RPL27A (Large ribosomal subunit protein uL15) in Gallus gallus [A0A8V0ZL98]

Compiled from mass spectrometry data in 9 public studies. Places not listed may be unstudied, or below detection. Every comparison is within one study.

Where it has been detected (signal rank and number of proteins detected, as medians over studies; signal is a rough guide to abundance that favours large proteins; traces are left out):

chondrogenic micromass culture	rank 150 of 5900 (1 study)
brain	rank 230 of 6300 (1 study)
liver	rank 170 of 3300 (2 studies, 160 to 180)
DT40 cells	rank 360 of 5100 (2 studies, 200 to 520)
midbrain	rank 380 of 5800 (1 study)
skeletal muscle	rank 250 of 1000 (1 study)
bursa of Fabricius (Gallus gallus with Reticuloendotheliosis virus)	rank 2200 of 5600 (1 study)
embryonic fibroblasts	rank 1500 of 2300 (1 study)

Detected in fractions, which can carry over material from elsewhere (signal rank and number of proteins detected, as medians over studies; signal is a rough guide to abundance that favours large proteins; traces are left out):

DT40 cells, chromatin	rank 220 of 4200 (1 study)

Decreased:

chondrogenic micromass cultures from chicken embryonic limb bud chondroprogenitor cells | day 15 vs day 1 of chondrogenic culture | 1.7-fold (n=3)
chondrogenic micromass cultures from chicken embryonic limb bud chondroprogenitor cells | day 6 vs day 1 of chondrogenic culture | 1.9-fold (n=3)